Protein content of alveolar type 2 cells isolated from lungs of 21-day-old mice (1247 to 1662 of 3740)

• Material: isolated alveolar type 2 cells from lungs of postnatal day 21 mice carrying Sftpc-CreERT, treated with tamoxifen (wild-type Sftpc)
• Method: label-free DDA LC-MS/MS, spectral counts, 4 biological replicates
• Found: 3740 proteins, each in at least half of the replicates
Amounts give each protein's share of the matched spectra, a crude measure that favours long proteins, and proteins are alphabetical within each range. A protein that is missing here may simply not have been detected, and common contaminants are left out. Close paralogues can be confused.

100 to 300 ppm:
Alpha-aminoadipic semialdehyde synthase, mitochondrial (Aass); ATP-binding cassette sub-family C member 3 (Abcc3); ATP-binding cassette sub-family F member 1 (Abcf1); ATP-binding cassette sub-family F member 2 (Abcf2); sn-1-specific diacylglycerol lipase ABHD11 (Abhd11); Fatty acid CoA ligase Acsl3 (Acsl3); Acyl-coenzyme A synthetase ACSM1, mitochondrial (Acsm1); Actin-like protein 6A (Actl6a); Alpha-centractin (Actr1a); Acireductone dioxygenase (Adi1); Protein argonaute-2 (Ago2); 1-acyl-sn-glycerol-3-phosphate acyltransferase gamma (Agpat3); Alkyldihydroxyacetonephosphate synthase, peroxisomal (Agps); Anterior gradient protein 2 homolog (Agr2); Adenylate kinase isoenzyme 1 (Ak1); Adenylate kinase 8 (Ak8); Aldehyde dehydrogenase family 16 member A1 (Aldh16a1); Delta-1-pyrroline-5-carboxylate synthase (Aldh18a1); Rabankyrin-5 (Ankfy1); Acidic leucine-rich nuclear phosphoprotein 32 family member B (Anp32b); Annexin A8 (Anxa8); Amine oxidase [copper-containing] 3 (Aoc3); DNA repair nuclease/redox regulator APEX1 (Apex1); Methylthioribulose-1-phosphate dehydratase (Apip); ADP-ribosylation factor GTPase-activating protein 3 (Arfgap3).
Rho guanine nucleotide exchange factor 12 (Arhgef12); Rho guanine nucleotide exchange factor 2 (Arhgef2); Rho guanine nucleotide exchange factor 7 (Arhgef7); ADP-ribosylation factor-like protein 3 (Arl3); PRA1 family protein 3 (Arl6ip5); Armadillo repeat-containing protein 10 (Armc10); Actin-related protein 2/3 complex subunit 1A (Arpc1a); Actin-related protein 2/3 complex subunit 3 (Arpc3); Outer mitochondrial transmembrane helix translocase (Atad1); Ubiquitin-like-conjugating enzyme ATG3 (Atg3); Copper transport protein ATOX1 (Atox1); ATPase inhibitor, mitochondrial (Atp5if1); ATP synthase F(0) complex subunit g, mitochondrial (Atp5mg); ATP synthase F(0) complex subunit k, mitochondrial (Atp5mk); V-type proton ATPase subunit d 1 (Atp6v0d1); Transcriptional regulator ATRX (Atrx); Ataxin-2 (Atxn2); Ataxin-2-like protein (Atxn2l); BAG family molecular chaperone regulator 1 (Bag1); Barrier-to-autointegration factor (Banf1); Brain acid soluble protein 1 (Basp1); 2-oxoisovalerate dehydrogenase subunit alpha, mitochondrial (Bckdha); Bleomycin hydrolase (Blmh); Flavin reductase (NADPH) (Blvrb); Basigin (Bsg).
Carbonic anhydrase-related protein (Ca8); Multifunctional protein CAD (Cad); Caprin-1 (Caprin1); Cysteine--tRNA ligase, cytoplasmic (Cars1); 3-oxoacyl-[acyl-carrier-protein] reductase (Cbr4); Chromobox protein homolog 1 (Cbx1); Coiled-coil domain-containing protein 40 (Ccdc40); CD2-associated protein (Cd2ap); Cadherin-1 (Cdh1); Protein CDV3 (Cdv3); CUGBP Elav-like family member 2 (Celf2); Ceramide synthase 2 (Cers2); Ceramide transfer protein (Cert1); Centrin-2 (Cetn2); Cilia- and flagella-associated protein 52 (Cfap52); Cingulin-like protein 1 (Cgnl1); Charged multivesicular body protein 4b (Chmp4b); Ciliary microtubule associated protein 1B (Cimap1b); Cytoskeleton-associated protein 5 (Ckap5); Claudin-18 (Cldn18); Chloride intracellular channel protein 5 (Clic5); Clathrin interactor 1 (Clint1); ATP-dependent Clp protease proteolytic subunit, mitochondrial (Clpp); Putative lipid scramblase CLPTM1 (Clptm1); UMP-CMP kinase (Cmpk1).
CCR4-NOT transcription complex subunit 1 (Cnot1); Bifunctional coenzyme A synthase (Coasy); Cytochrome c oxidase subunit 5A, mitochondrial (Cox5a); Carboxypeptidase D (Cpd); Cleavage and polyadenylation specificity factor subunit 1 (Cpsf1); Cleavage and polyadenylation specificity factor subunit 7 (Cpsf7); Cellular retinoic acid-binding protein 1 (Crabp1); Protein disulfide isomerase Creld2 (Creld2); Cysteine sulfinic acid decarboxylase (Csad); Casein kinase I isoform alpha (Csnk1a1); Casein kinase II subunit alpha (Csnk2a1); Cleavage stimulation factor subunit 2 (Cstf2); Cathepsin D (Ctsd); Cathepsin Z (Ctsz); Cullin-2 (Cul2); Cytochrome P450 2A5 (Cyp2a5); Cytochrome P450 (Cyp2b13); DAZ-associated protein 1 (Dazap1); m7GpppX diphosphatase (Dcps); Dynactin subunit 3 (Dctn3); Putative hydrolase DDAH2 (Ddah2); ATP-dependent RNA helicase DDX42 (Ddx42); Dehydrogenase/reductase SDR family member 7 (Dhrs7); Dynein axonemal intermediate chain 1 (Dnai1); DnaJ homolog subfamily A member 1 (Dnaja1).
DnaJ homolog subfamily B member 11 (Dnajb11); DnaJ homolog subfamily B member 4 (Dnajb4); DnaJ homolog subfamily C member 1 (Dnajc1); DnaJ homolog subfamily C member 8 (Dnajc8); Dipeptidyl peptidase 9 (Dpp9); Protein dpy-30 homolog (Dpy30); Cytoplasmic dynein 1 light intermediate chain 1 (Dync1li1); Cytoplasmic dynein 1 light intermediate chain 2 (Dync1li2); Dynein light chain 1, cytoplasmic (Dynll1); Dynein light chain 2, cytoplasmic (Dynll2); Proteasome adapter and scaffold protein ECM29 (Ecpas); Enhancer of mRNA-decapping protein 4 (Edc4); Elongation factor 1-beta (Eef1b); EF-hand domain-containing protein 1 (Efhc1); EF-hand domain-containing protein D2 (Efhd2); Eukaryotic translation initiation factor 2 subunit 2 (Eif2s2); Eukaryotic translation initiation factor 3 subunit H (Eif3h); Eukaryotic translation initiation factor 3 subunit J-A (Eif3j1); Eukaryotic translation initiation factor 3 subunit K (Eif3k); Elongin-B (Elob); Elongin-C (Eloc); ER membrane protein complex subunit 1 (Emc1); ER membrane protein complex subunit 2 (Emc2); Emerin (Emd); Protein enabled homolog (Enah).
Band 4.1-like protein 5 (Epb41l5); Endoplasmic reticulum-Golgi intermediate compartment protein 1 (Ergic1); Eukaryotic peptide chain release factor subunit 1 (Etf1); RNA-binding protein EWS (Ewsr1); Junctional adhesion molecule A (F11r); Protein FAM98B (Fam98b); FERM, ARHGEF and pleckstrin domain-containing protein 1 (Farp1); Ubiquitin-like FUBI-ribosomal protein eS30 fusion protein (Fau); Pre-mRNA 3'-end-processing factor FIP1 (Fip1l1); Peptidyl-prolyl cis-trans isomerase FKBP3 (Fkbp3); Peptidyl-prolyl cis-trans isomerase FKBP9 (Fkbp9); Fragile X messenger ribonucleoprotein 1 (Fmr1); Ras GTPase-activating protein-binding protein 1 (G3bp1); Transcriptional repressor p66-beta (Gatad2b); 1,4-alpha-glucan-branching enzyme (Gbe1); Lysophospholipase D GDPD1 (Gdpd1); GDP-L-fucose synthase (Gfus); Cytokine-like nuclear factor N-PAC (Glyr1); Mannose-1-phosphate guanylyltransferase catalytic subunit beta (Gmppb); Guanine nucleotide-binding protein G(i) subunit alpha-2 (Gnai2); Golgin subfamily A member 2 (Golga2); Gephyrin (Gphn); Retinoic acid-induced protein 3 (Gprc5a); COP9 signalosome complex subunit 1 (Gps1); Progranulin (Grn).
GrpE protein homolog 1, mitochondrial (Grpel1); Glycogen synthase kinase-3 beta (Gsk3b); Glutathione S-transferase A1 (Gsta1); Glutathione S-transferase theta-2 (Gstt2); Maleylacetoacetate isomerase (Gstz1); Beta-glucuronidase (Gusb); Glycogenin-1 (Gyg1); Histone H2A.Z (H2az1); Hemoglobin subunit alpha (Hba); Hepatoma-derived growth factor-related protein 2 (Hdgfl2); Haloacid dehalogenase-like hydrolase domain-containing protein 3 (Hdhd3); Protein HID1 (Hid1); Adenosine 5'-monophosphoramidase HINT1 (Hint1); Histone H2A type 2-A (Hist2h2aa1); High mobility group protein HMG-I/HMG-Y (Hmga1); High mobility group protein B3 (Hmgb3); Heme oxygenase 2 (Hmox2); Histamine N-methyltransferase (Hnmt); Heterogeneous nuclear ribonucleoprotein D-like (Hnrnpdl); Heterogeneous nuclear ribonucleoprotein H (Hnrnph1); Hypoxanthine-guanine phosphoribosyltransferase (Hprt1); 11-beta-hydroxysteroid dehydrogenase 1 (Hsd11b1); (3R)-3-hydroxyacyl-CoA dehydrogenase (Hsd17b8); Heat shock protein beta-1 (Hspb1); Heat shock protein 105 kDa (Hsph1).
Isoamyl acetate-hydrolyzing esterase 1 homolog (Iah1); Isocitrate dehydrogenase [NAD] subunit gamma 1, mitochondrial (Idh3g); Isopentenyl-diphosphate Delta-isomerase 1 (Idi1); Intraflagellar transport protein 122 homolog (Ift122); Intraflagellar transport protein 70B (Ift70b); Intraflagellar transport protein 88 homolog (Ift88); Inosine-5'-monophosphate dehydrogenase 2 (Impdh2); Isochorismatase domain-containing protein 1 (Isoc1); IST1 homolog (Ist1); Integrin alpha-6 (Itga6); Integrin alpha-8 (Itga8); Inosine triphosphate pyrophosphatase (Itpa); Inositol 1,4,5-trisphosphate-gated calcium channel ITPR1 (Itpr1); Lysine-specific histone demethylase 1A (Kdm1a); Kelch-like ECH-associated protein 1 (Keap1); Kinesin-like protein KIF21A (Kif21a); Kinesin light chain 4 (Klc4); Kynurenine--oxoglutarate transaminase 3 (Kyat3); L-2-hydroxyglutarate dehydrogenase, mitochondrial (L2hgdh); Endoribonuclease LACTB2 (Lactb2); Galectin-1 (Lgals1); Galectin-3-binding protein (Lgals3bp); Galectin-related protein (Lgalsl); Vesicular integral-membrane protein VIP36 (Lman2); Leucine-rich repeat-containing protein 47 (Lrrc47).
Leucine-rich repeat flightless-interacting protein 2 (Lrrfip2); Leucine zipper transcription factor-like protein 1 (Lztfl1); Cation-dependent mannose-6-phosphate receptor (M6pr); Protein mago nashi homolog (Magoh); Dolichyl-diphosphooligosaccharide--protein glycosyltransferase subunit MAGT1 (Magt1); Dual specificity mitogen-activated protein kinase kinase 1 (Map2k1); Mitogen-activated protein kinase kinase kinase 20 (Map3k20); Mitogen-activated protein kinase 1 (Mapk1); Mitogen-activated protein kinase 14 (Mapk14); Microtubule-associated protein RP/EB family member 3 (Mapre3); Methionine--tRNA ligase, cytoplasmic (Mars1); S-adenosylmethionine synthase isoform type-2 (Mat2a); Calcium uniporter protein, mitochondrial (Mcu); NAD-dependent malic enzyme, mitochondrial (Me2); Methionine aminopeptidase 2 (Metap2); Melanoma inhibitory activity protein 2 (Mia2); Macrophage migration inhibitory factor (Mif); Neprilysin (Mme); Mannosyl-oligosaccharide glucosidase (Mogs); Protein MON2 homolog (Mon2); Methylthioribose-1-phosphate isomerase (Mri1); S-methyl-5'-thioadenosine phosphorylase (Mtap); Cytochrome c oxidase subunit 2 (Mtco2); Monofunctional C1-tetrahydrofolate synthase, mitochondrial (Mthfd1l); Metaxin-1 (Mtx1).
Myosin regulatory light polypeptide 9 (Myl9); NAD kinase 2, mitochondrial (Nadk2); N-acetyl-D-glucosamine kinase (Nagk); Nucleosome assembly protein 1-like 1 (Nap1l1); Nucleosome assembly protein 1-like 4 (Nap1l4); NAD(P)H-hydrate epimerase (Naxe); Nuclear cap-binding protein subunit 1 (Ncbp1); BOS complex subunit NCLN (Ncln); NADH dehydrogenase [ubiquinone] 1 alpha subcomplex subunit 12 (Ndufa12); NADH dehydrogenase [ubiquinone] 1 alpha subcomplex subunit 13 (Ndufa13); NADH dehydrogenase [ubiquinone] 1 alpha subcomplex subunit 6 (Ndufa6); NADH dehydrogenase [ubiquinone] 1 alpha subcomplex subunit 7 (Ndufa7); NADH dehydrogenase [ubiquinone] 1 alpha subcomplex subunit 8 (Ndufa8); NADH dehydrogenase [ubiquinone] 1 beta subcomplex subunit 10 (Ndufb10); NADH dehydrogenase [ubiquinone] 1 beta subcomplex subunit 4 (Ndufb4); NADH dehydrogenase [ubiquinone] iron-sulfur protein 2, mitochondrial (Ndufs2); NADH dehydrogenase [ubiquinone] iron-sulfur protein 7, mitochondrial (Ndufs7); NADH dehydrogenase [ubiquinone] flavoprotein 2, mitochondrial (Ndufv2); Deaminated glutathione amidase (Nit1); Omega-amidase NIT2 (Nit2); Nucleoside diphosphate kinase 3 (Nme3); Probable aminopeptidase NPEPL1 (Npepl1); NAD(P)H dehydrogenase [quinone] 1 (Nqo1); Nuclear RNA export factor 1 (Nxf1); OCIA domain-containing protein 1 (Ociad1).
Obg-like ATPase 1 (Ola1); tRNA N6-adenosine threonylcarbamoyltransferase (Osgep); Osteoclast-stimulating factor 1 (Ostf1); Ubiquitin thioesterase OTUB1 (Otub1); Prolyl 4-hydroxylase subunit alpha-1 (P4ha1); Polyadenylate-binding protein 2 (Pabpn1); Polyadenylate-binding protein-interacting protein 1 (Paip1); Bifunctional 3'-phosphoadenosine 5'-phosphosulfate synthase 1 (Papss1); Poly [ADP-ribose] polymerase 1 (Parp1); Protein mono-ADP-ribosyltransferase PARP3 (Parp3); PRKC apoptosis WT1 regulator protein (Pawr); [Pyruvate dehydrogenase (acetyl-transferring)] kinase isozyme 1, mitochondrial (Pdk1); Pyridoxal kinase (Pdxk); Xaa-Pro dipeptidase (Pepd); 6-phosphofructo-2-kinase/fructose-2,6-bisphosphatase 2 (Pfkfb2); ATP-dependent 6-phosphofructokinase, muscle type (Pfkm); Phosphoglucomutase-like protein 5 (Pgm5); Phosphatidylinositol-binding clathrin assembly protein (Picalm); Pirin (Pir); Phosphatidylinositol transfer protein alpha isoform (Pitpna); Phospholipid phosphatase 3 (Plpp3); Plastin-1 (Pls1); Protein PML (Pml); Mitochondrial-processing peptidase subunit beta (Pmpcb); Bifunctional polynucleotide phosphatase/kinase (Pnkp).
POC1 centriolar protein homolog A (Poc1a); Polymerase delta-interacting protein 3 (Poldip3); Amidophosphoribosyltransferase (Ppat); Protein phosphatase 1A (Ppm1a); Protein phosphatase 1 regulatory subunit 14C (Ppp1r14c); Serine/threonine-protein phosphatase 2A 56 kDa regulatory subunit epsilon isoform (Ppp2r5e); Serine/threonine-protein phosphatase 6 catalytic subunit (Ppp6c); Peroxiredoxin-4 (Prdx4); cAMP-dependent protein kinase catalytic subunit alpha (Prkaca); Protein arginine N-methyltransferase 5 (Prmt5); Ribose-phosphate pyrophosphokinase 1 (Prps1); Phosphoribosyl pyrophosphate synthase-associated protein 1 (Prpsap1); Prosaposin (Psap); Proteasome subunit alpha type-5 (Psma5); Proteasome subunit beta type-3 (Psmb3); Proteasome subunit beta type-6 (Psmb6); Proteasome subunit beta type-8 (Psmb8); 26S proteasome non-ATPase regulatory subunit 4 (Psmd4); Polypyrimidine tract-binding protein 3 (Ptbp3); Prostaglandin E synthase 2 (Ptges2); Prostacyclin synthase (Ptgis); Parathymosin (Ptms); Tyrosine-protein phosphatase non-receptor type 11 (Ptpn11); Tyrosine-protein phosphatase non-receptor type 6 (Ptpn6); Paxillin (Pxn).
Pyrroline-5-carboxylate reductase 3 (Pycr3); Partner of Y14 and mago (Pym1); Ras-related protein Rab-1B (Rab1b); Ras-related protein Rab-27A (Rab27a); Ras-related protein Rab-3D (Rab3d); Ras-related protein Rab-8A (Rab8a); Double-strand-break repair protein rad21 homolog (Rad21); Ras-related protein Ral-A (Rala); Ran-binding protein 3 (Ranbp3); Ran GTPase-activating protein 1 (Rangap1); Ras-related protein Rap-1A (Rap1a); RNA-binding protein 39 (Rbm39); Regulator of chromosome condensation (Rcc1); Reticulocalbin-1 (Rcn1); Reticulocalbin-2 (Rcn2); Reticulocalbin-3 (Rcn3); N-acylglucosamine 2-epimerase (Renbp); Large ribosomal subunit protein uL14 (Rpl23); Large ribosomal subunit protein eL29 (Rpl29); Large ribosomal subunit protein eL31 (Rpl31); Large ribosomal subunit protein eL42 (Rpl36a); Large ribosomal subunit protein eL43 (Rpl37a); Regulation of nuclear pre-mRNA domain-containing protein 1B (Rprd1b); Small ribosomal subunit protein eS21 (Rps21); Small ribosomal subunit protein eS26 (Rps26).
Radial spoke head protein 9 homolog (Rsph9); Ras suppressor protein 1 (Rsu1); RUN and FYVE domain-containing protein 1 (Rufy1); Small COPII coat GTPase SAR1B (Sar1b); Lysosome membrane protein 2 (Scarb2); Saccharopine dehydrogenase-like oxidoreductase (Sccpdh); Sec1 family domain-containing protein 1 (Scfd1); Protein scribble homolog (Scrib); Signal peptidase complex catalytic subunit SEC11A (Sec11a); SEC24 homolog B, COPII coat complex component (Sec24b); Septin-8 (Septin8); Surfactant protein C (Sftpc); Small glutamine-rich tetratricopeptide repeat-containing protein alpha (Sgta); Adapter Sh3bgrl (Sh3bgrl); Paired amphipathic helix protein Sin3a (Sin3a); Monocarboxylate transporter 1 (Slc16a1); SAFB-like transcription modulator (Sltm); Sphingomyelin phosphodiesterase 2 (Smpd2); Small nuclear ribonucleoprotein Sm D3 (Snrpd3); NHP2-like protein 1 (Snu13); Sorting nexin-1 (Snx1); Sorting nexin-3 (Snx3); Sorting nexin-4 (Snx4); Vinexin (Sorbs3); Sortilin (Sort1).
Sperm-associated antigen 6 (Spag6); Signal peptidase complex subunit 3 (Spcs3); Serine palmitoyltransferase 1 (Sptlc1); Signal recognition particle receptor subunit alpha (Srpra); Serine/arginine repetitive matrix protein 1 (Srrm1); Serine/arginine-rich splicing factor 9 (Srsf9); Translocon-associated protein subunit delta (Ssr4); FACT complex subunit SSRP1 (Ssrp1); START domain-containing protein 10 (Stard10); Signal transducer and activator of transcription 1 (Stat1); Striatin-3 (Strn3); Syntaxin-12 (Stx12); SUN domain-containing protein 1 (Sun1); Surfeit locus protein 4 (Surf4); Switch-associated protein 70 (Swap70); Symplekin (Sympk); Nesprin-1 (Syne1); Synaptopodin (Synpo); Tubulin-specific chaperone A (Tbca); Tubulin-specific chaperone cofactor E-like protein (Tbcel); Transcription factor A, mitochondrial (Tfam); Threonine synthase-like 2 (Thnsl2); THO complex subunit 2 (Thoc2); Mitochondrial import inner membrane translocase subunit Tim13 (Timm13); Mitochondrial import inner membrane translocase subunit Tim8 B (Timm8b).
Transmembrane 9 superfamily member 4 (Tm9sf4); Transmembrane emp24 domain-containing protein 3 (Tmed3); Transmembrane emp24 domain-containing protein 4 (Tmed4); Cell cycle control protein 50A (Tmem30a); Transmembrane protein 33 (Tmem33); Tensin-2 (Tns2); Toll-interacting protein (Tollip); Tumor protein D52 (Tpd52); Transformer-2 protein homolog beta (Tra2b); E3 ubiquitin/ISG15 ligase TRIM25 (Trim25); CCA tRNA nucleotidyltransferase 1, mitochondrial (Trnt1); Translin (Tsn); Tetraspanin-8 (Tspan8); Tubulin beta-5 chain (Tubb5); Alpha-taxilin (Txlna); Splicing factor U2AF 35 kDa subunit (U2af1); Splicing factor U2AF 65 kDa subunit (U2af2); NEDD8-activating enzyme E1 catalytic subunit (Uba3); NEDD8-conjugating enzyme Ubc12 (Ube2m); Ubiquitin-like domain-containing CTD phosphatase 1 (Ublcp1); Ubiquilin-1 (Ubqln1); Nucleolar transcription factor 1 (Ubtf); Protein unc-45 homolog A (Unc45a); Ubiquitin carboxyl-terminal hydrolase 4 (Usp4); Ubiquitin carboxyl-terminal hydrolase 7 (Usp7).
Vesicle-associated membrane protein 8 (Vamp8); Villin-like protein (Vill); Intermembrane lipid transfer protein VPS13C (Vps13c); Vacuolar protein sorting-associated protein 26A (Vps26a); Vacuolar protein sorting-associated protein 29 (Vps29); Vacuolar protein sorting-associated protein 4B (Vps4b); Serine/threonine-protein kinase VRK1 (Vrk1); Actin-binding protein WASF2 (Wasf2); WD repeat and FYVE domain-containing protein 1 (Wdfy1); WD repeat-containing protein 5 (Wdr5); WD repeat-containing protein 82 (Wdr82); Exportin-7 (Xpo7); X-ray repair cross-complementing protein 5 (Xrcc5); Tyrosine-protein kinase Yes (Yes1); Synaptobrevin homolog YKT6 (Ykt6); YTH domain-containing family protein 3 (Ythdf3).